== Actin-related protein 2/3 complex subunit 5 (ARPC5), Gallus gallus [Q5ZMV5] ==

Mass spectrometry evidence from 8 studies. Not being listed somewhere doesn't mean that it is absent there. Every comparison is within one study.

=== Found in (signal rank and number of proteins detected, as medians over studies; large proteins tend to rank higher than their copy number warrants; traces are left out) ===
brain [rank 430 of 6300 (1 study)]
chondrogenic micromass culture [rank 420 of 5900 (1 study)]
liver [rank 830 of 5300 (1 study)]
midbrain [rank 1200 of 5800 (1 study)]
DT40 cells [rank 1600 of 5100 (2 studies, 530 to 2600)]
embryonic fibroblasts [rank 1100 of 2300 (1 study)]
bursa of Fabricius (Gallus gallus with Reticuloendotheliosis virus) [rank 2100 of 5600 (1 study)]

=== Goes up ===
chondrogenic micromass cultures from chicken embryonic limb bud chondroprogenitor cells; day 15 vs day 1 of chondrogenic culture: 2.8× (n=3)
chondrogenic micromass cultures from chicken embryonic limb bud chondroprogenitor cells; day 6 vs day 1 of chondrogenic culture: 2× (n=3)